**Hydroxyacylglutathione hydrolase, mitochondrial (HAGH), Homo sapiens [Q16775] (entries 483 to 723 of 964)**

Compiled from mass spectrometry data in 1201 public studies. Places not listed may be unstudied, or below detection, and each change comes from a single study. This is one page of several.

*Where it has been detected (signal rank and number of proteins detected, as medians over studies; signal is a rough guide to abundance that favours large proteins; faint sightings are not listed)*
* umbilical cord blood  no. 1500 of 2200 (1 study)
* SK-MEL-147 cells  no. 2900 of 8000 (1 study)
* VCaP cells  no. 2500 of 6300 (2 studies, 2300 to 2800)
* patient-derived glioblastoma cells  no. 2100 of 4100 (1 study)
* sputum  no. 1600 of 2600 (1 study)
* Huh7 cells  no. 2800 of 7400 (9 studies, middle half 2700 to 3000)
* astrocytes (Homo sapiens with Severe acute respiratory syndrome coronavirus 2)  no. 2400 of 5600 (1 study)
* placenta barrier model  no. 2700 of 7000 (1 study)
* bladder cancer cell lines  no. 2300 of 4900 (1 study)
* ileum  no. 1900 of 3500 (1 study)
* MV4-11 cells  no. 2600 of 6300 (6 studies, 1900 to 3100)
* breast cell lines  no. 1600 of 2300 (1 study)
* HAP1 cells  no. 2800 of 7100 (10 studies, middle half 2700 to 3500)
* RPTEC/TERT1 cells  no. 2100 of 4000 (1 study)
* THP-1 cells (Homo sapiens with Semliki Forest virus)  no. 2300 of 4900 (1 study)
* amniotic fluid cells  no. 1700 of 2700 (1 study)
* HFFF-TERT fibroblasts  no. 2700 of 6900 (2 studies, 2100 to 3300)
* SD-1 cells  no. 2500 of 5700 (1 study)
* craniopharyngioma  no. 2000 of 3600 (1 study)
* adipocytes  no. 2000 of 3700 (2 studies)
* kidney tubular epithelial cells  no. 3200 of 9200 (1 study)
* OMM2.5 cells  no. 1900 of 3400 (1 study)
* PSN1 cells  no. 3100 of 8900 (1 study)
* Tig120 fibroblasts  no. 1900 of 3500 (1 study)
* transplanted colon organoids  no. 2700 of 6700 (1 study)
* NCI-H1975 cells  no. 2400 of 5500 (2 studies, 2000 to 2900)
* ME-1 cells  no. 2500 of 5800 (1 study)
* HFFF-TERT fibroblasts (Homo sapiens with Vaccinia virus)  no. 2800 of 6900 (2 studies, 2100 to 3400)
* brain microvascular endothelial cells  no. 2400 of 5100 (4 studies, 2200 to 2900)
* H4 neuroglioma cells  no. 2000 of 3500 (1 study)
* ECRF24 cells  no. 1900 of 3300 (1 study)
* cancer-associated fibroblasts  no. 2700 of 6700 (2 studies, 1900 to 3600)
* exocrine pancreas parenchyma  no. 1600 of 2500 (1 study)
* MDA-MB-415 cells  no. 2100 of 4000 (1 study)
* circulating osteoprogenitor cells  no. 1800 of 2900 (1 study)
* pancreatic stroma  no. 2400 of 5300 (1 study)
* AML blasts  no. 2500 of 5800 (2 studies, 2000 to 3000)
* foreskin fibroblasts  no. 2300 of 4900 (2 studies, 1700 to 3000)
* OVSAHO cells  no. 2400 of 5000 (1 study)
* peripheral blood leukemia cells  no. 2500 of 5600 (3 studies, 2400 to 3200)
* colorectal cancer organoids  no. 2600 of 6200 (3 studies, 1700 to 4000)
* honeycomb cyst airway  no. 2000 of 3500 (1 study)
* A549 cells (Homo sapiens with Human adenovirus C serotype 5)  no. 2500 of 5600 (1 study)
* hepatocyte-like cells  no. 1900 of 3300 (1 study)
* MM6 cells  no. 2600 of 5900 (1 study)
* adrenal medulla  no. 1700 of 2400 (1 study)
* RC-K8 cells  no. 3000 of 7800 (1 study)
* dermal lymphatic endothelial cells  no. 2300 of 4600 (1 study)
* astrocytes (Homo sapiens with Human immunodeficiency virus 1 with Severe acute respiratory syndrome coronavirus 2)  no. 2500 of 5600 (1 study)
* urinary bladder  no. 2300 of 4600 (1 study)
* Mono-Mac-6 cells  no. 2600 of 6000 (1 study)
* imBMEP-A cells  no. 2000 of 3500 (1 study)
* renal proximal tubular epithelial cells (Homo sapiens with BK polyomavirus)  no. 2900 of 7500 (1 study)
* AML cells  no. 2600 of 6000 (3 studies, 1400 to 2800)
* MDA-MB-468 cells  no. 3200 of 8800 (2 studies, 2100 to 4300)
* U251 cells  no. 2800 of 6600 (2 studies, 2000 to 3600)
* T47D cells  no. 2500 of 5600 (5 studies, 2100 to 3500)
* OCI-AML3 cells  no. 2400 of 5100 (2 studies, 2200 to 2600)
* HCCLM3 cells  no. 2600 of 5800 (1 study)
* HCT-15 cells  no. 2600 of 5900 (2 studies, 2100 to 3100)
* bone marrow stromal stem cells  no. 2100 of 3700 (1 study)
* stratum corneum  no. 2000 of 3500 (1 study)
* UT-7 cells  no. 2600 of 5900 (1 study)
* IMR-32 cells  no. 1900 of 3200 (1 study)
* WM239A cells  no. 2900 of 7200 (1 study)
* KM12L4a cells  no. 2600 of 5600 (1 study)
* colon cancer cells  no. 2700 of 6100 (1 study)
* Ramos cells  no. 2800 of 6600 (3 studies, 1600 to 3400)
* renal proximal tubular epithelial cells  no. 3000 of 7500 (1 study)
* pancreatic ductal adenocarcinoma xenograft (Homo sapiens with Mus musculus)  no. 1800 of 2800 (1 study)
* THP-1 macrophages (Homo sapiens with Vaccinia virus)  no. 2900 of 7200 (1 study)
* HCT116 cells  no. 2600 of 5800 (25 studies, middle half 2100 to 3400)
* gastric cancer cell lines  no. 3000 of 7500 (1 study)
* KG-1 cells  no. 2700 of 6000 (1 study)
* A549-ACE2 cells (Homo sapiens with Severe acute respiratory syndrome coronavirus 2)  no. 2600 of 5700 (3 studies, 1700 to 3500)
* iPSC-derived retinal pigment epithelium  no. 3000 of 7600 (1 study)
* LS174T cells  no. 2400 of 4700 (2 studies, 2200 to 2500)
* AC16 cells (Homo sapiens with Severe acute respiratory syndrome coronavirus 2)  no. 2300 of 4400 (1 study)
* hepatic stellate cells  no. 2800 of 6400 (1 study)
* K562 cells  no. 2900 of 7000 (15 studies, middle half 2700 to 3400)
* 3D bone model  no. 2000 of 3300 (1 study)
* AC16 cells  no. 2800 of 6500 (2 studies, 2200 to 3500)
* thymus  no. 1900 of 3100 (1 study)
* iris  no. 1800 of 2800 (1 study)
* A549-ACE2 cells  no. 2600 of 5700 (3 studies, 1900 to 3600)
* KARPAS-45 cells  no. 2000 of 3400 (1 study)
* OCI-AML5 cells  no. 2700 of 5900 (1 study)
* HT-29 cells  no. 3300 of 9100 (3 studies, 1800 to 4600)
* NIH:OVCAR-3 cells  no. 2500 of 4900 (1 study)
* brain organoids (Homo sapiens with Oropouche virus)  no. 2500 of 5200 (1 study)
* SK-N-SH cells  no. 2000 of 3300 (1 study)
* SK-N-SH cells (Homo sapiens with Japanese encephalitis virus)  no. 2000 of 3200 (1 study)
* tumor  no. 2800 of 6200 (1 study)
* fibroblasts  no. 2900 of 6800 (5 studies, 2100 to 4400)
* meibomian gland carcinoma cells  no. 2200 of 3800 (1 study)
* SNU-423 cells  no. 2900 of 6600 (1 study)
* bone marrow mesenchymal stem cells  no. 2300 of 4400 (2 studies, 820 to 3900)
* jejunal enteroids  no. 2900 of 6700 (1 study)
* oral squamous cell carcinoma  no. 2400 of 4600 (1 study)
* ovarian carcinoma  no. 2400 of 4400 (1 study)
* Huh7 cells (Homo sapiens with Severe acute respiratory syndrome coronavirus 2)  no. 2700 of 5900 (2 studies, 2600 to 2800)
* Hep3B2.1-7 cells  no. 2900 of 6600 (1 study)
* bile duct  no. 2400 of 4600 (1 study)
* KCNR cells  no. 3400 of 8700 (1 study)
* OE33 cells  no. 2400 of 4600 (2 studies, 1500 to 3400)
* HCC1937 cells  no. 2300 of 4100 (1 study)
* Huh1 cells  no. 2800 of 5900 (2 studies, 2500 to 3100)
* PLB-985 cells  no. 2800 of 5900 (1 study)
* Caki-2 cells  no. 2100 of 3300 (1 study)
* Ewing sarcoma xenograft tumors (Homo sapiens with Mus musculus)  no. 2700 of 5600 (1 study)
* MOLM-13 cells  no. 2800 of 5800 (3 studies, 2100 to 3200)
* A431 cells  no. 3300 of 7900 (3 studies, 2500 to 4100)
* NCI-H23 cells  no. 2900 of 6100 (2 studies, 2000 to 3700)
* HFF-1 cells (Homo sapiens with Human betaherpesvirus 5)  no. 2600 of 5100 (1 study)
* KBM-7 cells  no. 3200 of 7500 (1 study)
* H460 cells  no. 3000 of 6500 (1 study)
* 143B cells  no. 2500 of 4500 (1 study)
* ALL-SIL cells  no. 2100 of 3300 (1 study)
* IGROV1 cells  no. 2700 of 5200 (1 study)
* GSC456 glioblastoma stem cells  no. 3100 of 7000 (1 study)
* HPAC cells  no. 2900 of 6100 (1 study)
* SK-N-SH cells (Homo sapiens with West Nile virus)  no. 2100 of 3200 (1 study)
* epidermis of skin equivalent  no. 2300 of 3700 (1 study)
* CaOV3 cells  no. 2700 of 5000 (1 study)
* SW620 cells  no. 3100 of 6800 (3 studies, 2400 to 3200)
* Caco-2 cells (Homo sapiens with Severe acute respiratory syndrome coronavirus 2)  no. 2700 of 5200 (3 studies, 2400 to 3800)
* HK-2 cells (Homo sapiens with Severe acute respiratory syndrome coronavirus 2)  no. 2500 of 4300 (1 study)
* HBEC3-KT cells  no. 2600 of 4600 (1 study)
* SW48 cells  no. 2200 of 3400 (1 study)
* trophectoderm-like cells  no. 3500 of 8600 (1 study)
* A375R cells  no. 2900 of 5600 (1 study)
* MEL202 R625G-DEG cells  no. 3400 of 7900 (1 study)
* MIA PaCa-2 cells  no. 3000 of 6100 (7 studies, 1800 to 4900)
* MUTZ-3 cells  no. 2500 of 4200 (1 study)
* A1847 cells  no. 2600 of 4400 (1 study)
* SW1463 cells  no. 3600 of 8600 (1 study)
* BT-20 cells  no. 3600 of 8100 (1 study)
* hepatic progenitor cells  no. 2300 of 3400 (1 study)
* MOLT-16 cells  no. 2300 of 3400 (1 study)
* proximal tubular epithelial cells  no. 3200 of 6400 (1 study)
* dental pulp stem cells  no. 2600 of 4400 (1 study)
* SeAx cells  no. 2400 of 3500 (1 study)
* HT-1080 cells  no. 3300 of 6600 (4 studies, 2400 to 4100)
* BLM cells  no. 3500 of 7700 (1 study)
* A-498 cells  no. 3400 of 7400 (1 study)
* U-937 cells  no. 3100 of 6100 (4 studies, 2300 to 3600)
* dermal microvascular endothelial cells  no. 3300 of 6700 (2 studies, 2500 to 4100)
* KG-1a cells  no. 3100 of 6000 (1 study)
* blastocyst  no. 3100 of 5800 (1 study)
* 1321N1 cells  no. 4200 of 11000 (1 study)
* QH cells  no. 2400 of 3500 (1 study)
* SUM159PT cells  no. 3100 of 6000 (4 studies, 2500 to 4100)
* osteoblasts  no. 3400 of 7100 (1 study)
* A431/CCKBR cells  no. 2400 of 3500 (1 study)
* peripheral blood AML blasts  no. 3000 of 5500 (1 study)
* ACHN cells  no. 2400 of 3400 (1 study)
* Huh7 cells (Homo sapiens with MERS coronavirus)  no. 3400 of 6900 (1 study)
* colon organoids  no. 3500 of 7500 (1 study)
* SCC13 cells  no. 2700 of 4400 (1 study)
* liver sinusoidal endothelial cells  no. 3400 of 6800 (1 study)
* Mast97 cells  no. 3900 of 8700 (1 study)
* U1 cells (Homo sapiens with Human immunodeficiency virus 1)  no. 3300 of 6400 (1 study)
* BT-549 cells  no. 3500 of 7200 (2 studies, 3200 to 3900)
* U2OS cells  no. 3400 of 6500 (10 studies, middle half 2900 to 4400)
* DKFZ-BT66 cells  no. 3100 of 5700 (1 study)
* LOUCY cells  no. 2500 of 3600 (1 study)
* CCRF-CEM cells  no. 2500 of 3600 (1 study)
* SNU-C5 cells (Homo sapiens with Escherichia coli)  no. 4000 of 9100 (1 study)
* pleura  no. 3100 of 5500 (1 study)
* skin tumor  no. 3400 of 6500 (1 study)
* UM-UC-3 cells  no. 3000 of 5200 (1 study)
* ovarian clear cell carcinoma cells  no. 3300 of 6100 (1 study)
* TEX cells  no. 3500 of 6800 (1 study)
* ES-2 cells  no. 3000 of 4800 (1 study)
* Kasumi-1 cells  no. 2900 of 4500 (3 studies, 2500 to 3200)
* N/TERT keratinocytes  no. 2900 of 4700 (1 study)
* HEL92.1.7 cells  no. 3300 of 5800 (1 study)
* SK-MEL-239 cells  no. 3000 of 4700 (1 study)
* RH36 cells  no. 2800 of 4300 (1 study)
* hESC-derived organoids  no. 3700 of 7200 (1 study)
* GP2d cells  no. 3400 of 6200 (1 study)
* LNCaP AI cells  no. 3600 of 6700 (1 study)
* SNU-C5 cells  no. 3900 of 8000 (1 study)
* H9 embryonic stem cells  no. 3000 of 4600 (1 study)
* SEM cells  no. 4000 of 8100 (1 study)
* iPSC-derived cardioids  no. 3000 of 4600 (1 study)
* tonsil  no. 3100 of 5000 (1 study)
* urothelial cells  no. 3800 of 7500 (1 study)
* CD8+ CAR-T cells  no. 3600 of 6400 (1 study)
* acute myeloid leukemia cells  no. 2900 of 4300 (1 study)
* endothelial cells  no. 2900 of 4300 (1 study)
* embryoid bodies  no. 3800 of 7200 (1 study)
* iPSC-derived endothelial cells  no. 3700 of 6700 (1 study)
* urothelial cells (Homo sapiens with BK polyomavirus)  no. 3900 of 7500 (1 study)
* T2 cells  no. 3100 of 4700 (1 study)
* HFF-1 cells  no. 3300 of 5400 (3 studies, 1700 to 3400)
* tumor pericytes  no. 3400 of 5600 (1 study)
* HUVEC-CS cells  no. 3500 of 5900 (1 study)
* embryonic stem cells  no. 4400 of 9000 (3 studies, 2100 to 4700)
* NCI-H1568 cells  no. 3900 of 7200 (1 study)
* SU.86.86 cells  no. 4100 of 7900 (1 study)
* NB4 cells  no. 3600 of 6000 (1 study)
* EGI-1 cells  no. 3500 of 5800 (1 study)
* osteosarcoma cells  no. 4000 of 7100 (1 study)
* SCaBER cells  no. 3500 of 5400 (1 study)
* H4 cells  no. 3400 of 5100 (1 study)
* 2-cell embryo  no. 3700 of 6100 (1 study)
* HaCaT cells (Homo sapiens with Human alphaherpesvirus 1)  no. 3700 of 5800 (1 study)
* HPAF-II cells  no. 3400 of 4900 (1 study)
* patient-derived tumoroids  no. 3900 of 6600 (1 study)
* iPSC-derived midbrain progenitor cells  no. 4100 of 6700 (1 study)
* fibroblasts (Homo sapiens with Human betaherpesvirus 5)  no. 4100 of 6900 (1 study)
* induced pluripotent stem cells  no. 4500 of 7900 (10 studies, middle half 3200 to 4600)
* HEL cells  no. 3800 of 5500 (1 study)
* MelJuSo cells  no. 4200 of 6700 (1 study)
* D283 Med cells  no. 5100 of 9600 (1 study)
* N/TERT-1 keratinocytes  no. 4400 of 6900 (1 study)
* giant cell tumor of bone cells  no. 4600 of 7000 (1 study)
* mesangial cells  no. 4600 of 6800 (1 study)
* KYSE-270 cells  no. 5000 of 8300 (1 study)
* TIG-3 cells  no. 4600 of 6700 (1 study)
* DAOY cells  no. 4800 of 7000 (1 study)
* JJN-3 cells  no. 5700 of 8400 (1 study)

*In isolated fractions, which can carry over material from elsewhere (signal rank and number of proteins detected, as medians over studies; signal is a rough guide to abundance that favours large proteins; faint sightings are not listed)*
* brain, total lysate  no. 140 of 1100 (1 study)
* retina, lysis buffer extract  no. 380 of 4400 (1 study)
* blood, depleted of abundant proteins  no. 160 of 710 (1 study)
* liver, low-speed pellet  no. 370 of 3600 (1 study)
* frontal cortex, aggregate-depleted supernatant  no. 250 of 1500 (1 study)
* primary hepatocytes, culture medium  no. 200 of 870 (1 study)
* LS1034 cells, culture medium  no. 510 of 5700 (1 study)
* liver, RIPA-soluble fraction  no. 370 of 2200 (1 study)
* liver, microsomes  no. 540 of 3800 (1 study)
* blood serum, depleted of abundant proteins  no. 310 of 1200 (1 study)
* frontal cortex, high-speed pellet  no. 300 of 1100 (1 study)
* Brodmann area 39 cortex, sarkosyl-insoluble fraction  no. 320 of 1200 (1 study)
* SW480 cells, culture medium  no. 660 of 5100 (1 study)
* hemodialysis filter membrane eluate, eluate  no. 310 of 1000 (1 study)
* spinal cord, synaptoneurosomes  no. 710 of 5500 (1 study)
* angular gyrus, Sarkosyl-soluble fraction  no. 630 of 4000 (1 study)
* seminal plasma, extracellular vesicles  no. 500 of 2200 (1 study)
* iPSC-derived motor neurons, synaptosomes  no. 620 of 3300 (1 study)